Title: TAGLN3 (Transgelin-3), Homo sapiens (entries 1 to 158 of 316)

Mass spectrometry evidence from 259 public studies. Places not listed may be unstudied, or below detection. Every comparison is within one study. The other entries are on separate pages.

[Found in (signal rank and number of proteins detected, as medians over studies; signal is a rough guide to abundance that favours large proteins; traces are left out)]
- iPSC-derived dopaminergic neurons [no. 130 of 8800 (1 study)]
- dorsolateral prefrontal cortex [no. 83 of 2800 (1 study)]
- head and neck squamous cell carcinoma tumor [no. 160 of 9200 (1 study)]
- motor cortex [no. 92 of 3000 (1 study)]
- induced neurons [no. 130 of 5900 (5 studies, 38 to 380)]
- pluripotent stem cell-derived neurons [no. 140 of 4100 (1 study)]
- double-positive cells [no. 180 of 5800 (1 study)]
- entorhinal cortex [no. 180 of 4800 (1 study)]
- neurons [no. 200 of 5800 (1 study)]
- cerebral cortex [no. 210 of 4600 (6 studies, 170 to 350)]
- iPSC-derived neuronal cells [no. 310 of 7600 (1 study)]
- frontal cortex [no. 220 of 3500 (6 studies, 140 to 440)]
- iPSC-derived neurons [no. 310 of 6900 (5 studies, 180 to 1100)]
- amygdala [no. 160 of 1700 (1 study)]
- sensorimotor cortex [no. 230 of 3200 (1 study)]
- temporal cortex [no. 290 of 4800 (2 studies, 260 to 320)]
- 143B cells [no. 300 of 4500 (1 study)]
- middle temporal gyrus [no. 260 of 3200 (1 study)]
- hippocampus [no. 310 of 4100 (4 studies, 300 to 410)]
- premotor cortex [no. 300 of 3700 (1 study)]
- COR-L24 cells [no. 460 of 8500 (1 study)]
- cortical neurons [no. 240 of 2200 (1 study)]
- iPSC-derived midbrain dopaminergic neurons [no. 430 of 6800 (2 studies, 220 to 630)]
- prefrontal cortex [no. 210 of 1600 (3 studies, 120 to 240)]
- iPSC-derived neural cells [no. 500 of 8300 (1 study)]
- medulloblastoma [no. 500 of 7700 (2 studies, 430 to 570)]
- neural retina [no. 170 of 810 (1 study)]
- temporal lobe [no. 360 of 3800 (1 study)]
- pheochromocytoma cells [no. 350 of 3600 (1 study)]
- KCNR cells [no. 560 of 8700 (1 study)]
- MAST109 cells [no. 590 of 8700 (1 study)]
- brain [no. 420 of 4300 (6 studies, 170 to 960)]
- HT-29 cells [no. 630 of 9400 (2 studies, 280 to 980)]
- medulloblastoma tumor [no. 590 of 8300 (1 study)]
- white matter [no. 300 of 2000 (6 studies, 160 to 480)]
- glioblastoma [no. 530 of 6400 (3 studies, 350 to 1300)]
- CA1 region of hippocampus [no. 490 of 5300 (1 study)]
- perirhinal cortex [no. 480 of 4900 (1 study)]
- occipital cortex [no. 450 of 3800 (1 study)]
- brain organoids (Homo sapiens with Oropouche virus) [no. 520 of 5200 (1 study)]
- telencephalic organoids [no. 570 of 5900 (1 study)]
- Merkel cell carcinoma xenograft tumor (Homo sapiens with Mus musculus) [no. 820 of 11000 (1 study)]
- IMR-32 cells [no. 450 of 3200 (1 study)]
- cerebral organoids [no. 590 of 5400 (9 studies, middle half 540 to 1200)]
- cerebellum [no. 500 of 3700 (5 studies, 310 to 540)]
- substantia nigra [no. 490 of 3200 (4 studies, 340 to 1900)]
- retina [no. 560 of 4100 (2 studies, 550 to 560)]
- medulla oblongata [no. 470 of 2900 (1 study)]
- parietal cortex [no. 530 of 3700 (1 study)]
- HK-2 cells [no. 610 of 4600 (2 studies, 90 to 1100)]
- neural progenitor cells [no. 690 of 5700 (5 studies, 430 to 1000)]
- skeletal muscle organoids [no. 280 of 920 (1 study)]
- Mast97 cells [no. 880 of 8700 (1 study)]
- cortical plate [no. 480 of 2600 (1 study)]
- cortical organoids [no. 680 of 4800 (5 studies, 350 to 910)]
- cholangiocytes [no. 850 of 7500 (1 study)]
- anterior lens capsule [no. 730 of 5500 (1 study)]
- trophectoderm-like cells [no. 930 of 8600 (1 study)]
- SH-SY5Y cells [no. 910 of 7100 (15 studies, middle half 810 to 1500)]
- cerebellar cortex [no. 370 of 1100 (2 studies, 320 to 420)]
- iPSC-derived astrocytes [no. 920 of 6800 (3 studies, 820 to 2400)]
- differentiated neural progenitor cells [no. 880 of 5900 (1 study)]
- midbrain organoids [no. 580 of 2500 (1 study)]
- brainstem [no. 760 of 4000 (1 study)]
- cerebellar white matter [no. 360 of 890 (1 study)]
- neural stem cell spheroids [no. 630 of 2600 (1 study)]
- lymphoma cell lines [no. 1200 of 9100 (1 study)]
- iPSC-derived cortical neurons [no. 950 of 5500 (2 studies, 170 to 1700)]
- lateral ganglionic eminence [no. 370 of 770 (1 study)]
- olfactory bulb [no. 730 of 3000 (2 studies, 350 to 1100)]
- iPSC-derived neural stem cells (Homo sapiens with Dengue virus) [no. 520 of 1500 (1 study)]
- A375R cells [no. 1100 of 5600 (1 study)]
- appendix [no. 640 of 2000 (1 study)]
- dentate gyrus [no. 990 of 4900 (1 study)]
- dorsal subventricular zone [no. 400 of 770 (1 study)]
- subplate [no. 410 of 830 (1 study)]
- pancreatic islets [no. 1100 of 5200 (2 studies, 1000 to 1100)]
- adrenal medulla [no. 750 of 2400 (1 study)]
- spinal cord [no. 440 of 820 (1 study)]
- neuroblastoma cells [no. 620 of 1600 (1 study)]
- striatum [no. 470 of 840 (1 study)]
- Purkinje cells [no. 950 of 3400 (1 study)]
- TT cells [no. 1500 of 8100 (1 study)]
- SiHa cells [no. 630 of 1400 (1 study)]
- brainstem organoids [no. 930 of 3000 (1 study)]
- meninges [no. 830 of 2400 (1 study)]
- frontal lobe [no. 940 of 3000 (1 study)]
- iPSC-derived neural stem cells [no. 690 of 1500 (1 study)]
- stem cell-derived islets [no. 1200 of 4700 (1 study)]
- medial ganglionic eminence [no. 510 of 760 (1 study)]
- Hep3B2.1-7 cells [no. 1500 of 6600 (1 study)]
- paraganglioma [no. 1100 of 3500 (1 study)]
- differentiated neurons [no. 1100 of 3200 (1 study)]
- glioblastoma tumor [no. 1100 of 3100 (1 study)]
- blastocyst [no. 1500 of 5800 (1 study)]
- gastric tumor stroma [no. 770 of 1500 (1 study)]
- cerebrospinal fluid [no. 650 of 1000 (1 study)]
- ACH-3P cells [no. 1000 of 2600 (1 study)]
- high-grade glioma [no. 1200 of 3500 (2 studies, 1100 to 1400)]
- differentiated SH-SY5Y cells [no. 760 of 1300 (1 study)]
- SK-N-BE(2) cells (Homo sapiens with Human alphaherpesvirus 3) [no. 1600 of 5600 (1 study)]
- NBL-S cells [no. 1300 of 3900 (1 study)]
- iPSC-derived neural stem cells (Homo sapiens with Zika virus) [no. 830 of 1500 (1 study)]
- SK-N-BE(2) cells [no. 1700 of 6600 (2 studies, 1500 to 2000)]
- SEM cells [no. 2000 of 8100 (1 study)]
- hippocampal graft (Homo sapiens with Mus musculus) [no. 1900 of 7600 (1 study)]
- A2780 cells [no. 2000 of 7600 (2 studies, 1600 to 2300)]
- neural stem cells [no. 2100 of 8400 (2 studies, 600 to 3700)]
- gastric tumor tissue immune cells [no. 950 of 1600 (1 study)]
- iPSC-derived astrocytes (Homo sapiens with JC polyomavirus) [no. 2200 of 7600 (1 study)]
- HT-1080 cells [no. 2300 of 8200 (3 studies, 1600 to 5700)]
- keratinocytes [no. 1500 of 3700 (2 studies, 1300 to 1800)]
- diffuse intrinsic pontine glioma cells [no. 1300 of 2600 (1 study)]
- iPSC-derived midbrain progenitor cells [no. 2200 of 6700 (1 study)]
- ES-2 cells [no. 1800 of 4800 (1 study)]
- WaGa cells (Homo sapiens with Merkel cell polyomavirus) [no. 1800 of 4200 (1 study)]
- synovial fibroblasts [no. 1300 of 2200 (1 study)]
- cardiac organoids [no. 1700 of 3900 (1 study)]
- NB1 cells [no. 2600 of 8300 (2 studies, 1500 to 3700)]
- SNU-423 cells [no. 2300 of 6600 (1 study)]
- SeAx cells [no. 1700 of 3500 (1 study)]
- teratoma [no. 1800 of 3400 (1 study)]
- SK-N-SH cells (Homo sapiens with Severe acute respiratory syndrome coronavirus 2) [no. 2100 of 4600 (1 study)]
- MKL-1 cells (Homo sapiens with Merkel cell polyomavirus) [no. 2000 of 3900 (1 study)]
- SK-N-BE(2)-C cells [no. 2200 of 4700 (1 study)]
- BE(2)-C cells [no. 2800 of 7400 (1 study)]
- 2-cell embryo [no. 2600 of 6100 (1 study)]
- breast tumor [no. 2100 of 4000 (2 studies, 250 to 4000)]
- A375 cells [no. 2800 of 6800 (7 studies, 1600 to 4000)]
- PeTa cells [no. 2100 of 3700 (1 study)]
- colon organoids [no. 2900 of 6800 (1 study)]
- K029A cells [no. 2800 of 6300 (1 study)]
- blood platelets [no. 2400 of 4100 (1 study)]
- myotubes [no. 2600 of 4800 (1 study)]
- iPSC-derived cardiomyocytes [no. 4000 of 11000 (1 study)]
- pancreatic neuroendocrine neoplasm [no. 3200 of 7000 (1 study)]
- limbal epithelial stem cells [no. 2500 of 4100 (1 study)]
- CHME3 cells [no. 2400 of 3800 (1 study)]
- LGG275 astrocytoma cells [no. 2900 of 5300 (1 study)]
- iPSC-derived cardiac cells [no. 3400 of 6800 (1 study)]
- germinal vesicle oocytes [no. 3300 of 6000 (1 study)]
- OKF6/TERT1 cells [no. 2700 of 4100 (1 study)]
- GSC456 glioblastoma stem cells [no. 3600 of 7000 (1 study)]
- transplanted colon organoids [no. 3000 of 4700 (1 study)]
- TIG-3 cells [no. 3600 of 6700 (1 study)]
- K562 cells [no. 3700 of 7000 (5 studies, 1900 to 5000)]
- iPSC-derived macrophages [no. 4300 of 9100 (1 study)]
- exocrine pancreas [no. 3800 of 6700 (1 study)]
- renal proximal tubular epithelial cells (Homo sapiens with BK polyomavirus) [no. 4000 of 7500 (1 study)]
- lung [no. 4400 of 8800 (1 study)]
- renal proximal tubular epithelial cells [no. 4100 of 7500 (1 study)]
- embryonic stem cells [no. 4500 of 9300 (2 studies, 3300 to 5800)]
- KYSE-270 cells [no. 4300 of 8300 (1 study)]
- NCI-H660 cells [no. 4700 of 9500 (1 study)]
- ovarian tumor [no. 4000 of 6400 (1 study)]
- MCF7 cells [no. 4400 of 7700 (2 studies, 4200 to 4600)]
- luminal progenitor cells [no. 3900 of 5800 (1 study)]
- NCI-H1975 cells [no. 4600 of 7900 (1 study)]